Efcab6 (EF-hand calcium binding domain 6), Rattus norvegicus [A0A8I6GEK3]

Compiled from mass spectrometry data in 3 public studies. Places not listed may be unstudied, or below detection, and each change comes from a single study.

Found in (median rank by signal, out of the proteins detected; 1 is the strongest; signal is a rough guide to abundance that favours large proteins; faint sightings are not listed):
spermatids — no. 960 of 4200 (1 study)
spermatocytes — no. 1300 of 4300 (1 study)
testis — no. 2000 of 4400 (2 studies, 1800 to 2100)

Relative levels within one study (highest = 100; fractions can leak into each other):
testis 100, lung 34